Rattus norvegicus Nuclear pore complex protein Nup85 (Nup85)

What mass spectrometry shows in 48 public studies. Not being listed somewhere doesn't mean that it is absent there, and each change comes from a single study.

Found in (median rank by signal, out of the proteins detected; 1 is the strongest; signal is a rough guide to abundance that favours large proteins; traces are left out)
- spleen  no. 610 of 2600 (1 study)
- neocortex  no. 770 of 3300 (1 study)
- INS-1 cells  no. 980 of 5000 (1 study)
- heart primordium  no. 1300 of 7200 (1 study)
- brain  no. 1000 of 3200 (5 studies, 380 to 1800)
- cortical neurons  no. 1300 of 4700 (1 study)
- primitive heart tube  no. 1600 of 7100 (1 study)
- INS-1 832/13 cells  no. 1100 of 3200 (1 study)
- testis  no. 1200 of 3100 (3 studies, 870 to 2000)
- bone marrow mesenchymal stromal cells  no. 1800 of 7300 (1 study)
- INS-1E cells  no. 2100 of 10000 (1 study)
- RCS cells  no. 1300 of 3400 (1 study)
- R28 cells  no. 1500 of 4200 (1 study)
- spinal cord  no. 1900 of 5700 (4 studies, 1400 to 4700)
- liver  no. 1400 of 3300 (6 studies, 620 to 3200)
- lung  no. 1900 of 5100 (3 studies, 1000 to 3000)
- heart ventricle  no. 1300 of 2100 (1 study)
- kidney  no. 1500 of 2900 (5 studies, 100 to 3200)
- spermatocytes  no. 1900 of 4300 (1 study)
- Sertoli cells  no. 2000 of 4400 (1 study)
- astrocytes  no. 1900 of 3700 (1 study)
- NR8383 cells  no. 2400 of 6000 (1 study)
- prostate  no. 2300 of 3900 (1 study)
- lateral septum  no. 2300 of 3800 (1 study)
- oligodendrocyte precursor cells  no. 2200 of 3400 (1 study)
- heart  no. 2800 of 5500 (2 studies, 1400 to 4200)
- thymus  no. 2300 of 3800 (1 study)
- spermatids  no. 2500 of 4200 (1 study)
- PC12 cells  no. 2300 of 3600 (3 studies, 380 to 2500)
- frontal cortex  no. 2900 of 5800 (2 studies, 1700 to 4200)
- right atrium  no. 3000 of 5700 (1 study)
- glomerulus  no. 3300 of 6200 (1 study)
- left atrium  no. 3200 of 5600 (1 study)
- hippocampus  no. 4000 of 8000 (3 studies, 110 to 4800)
- right ventricle  no. 3300 of 5300 (1 study)
- kidney tubules  no. 3600 of 5900 (1 study)
- left ventricle  no. 3500 of 5400 (1 study)
- neurointermediate lobe of pituitary  no. 4400 of 7400 (2 studies, 4100 to 4800)
- cultured neuronal cells  no. 4300 of 6300 (1 study)

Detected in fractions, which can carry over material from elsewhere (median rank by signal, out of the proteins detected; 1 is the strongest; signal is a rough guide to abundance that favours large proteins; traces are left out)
- INS-1E cells, nucleus  no. 340 of 9300 (1 study)

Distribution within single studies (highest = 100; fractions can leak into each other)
- kidney 100, testis 91, lung 84, skeletal muscle 47
- fractions of INS-1E cells: nucleus 100, whole 6, cytoplasm 4, membranes 1

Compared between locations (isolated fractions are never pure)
- Rattus norvegicus; brain vs liver: quantified only in brain (n=3)
- Rattus norvegicus INS-1E cells; cytoplasm vs total lysate: 2× lower (n=3)
- Rattus norvegicus INS-1E cells; membrane fraction vs total lysate: 16× lower (n=3)
- Rattus norvegicus INS-1E cells; nucleus vs total lysate: 14× higher (n=3)
- Rattus norvegicus; leg muscle vs kidney: 1.8× lower (n=4)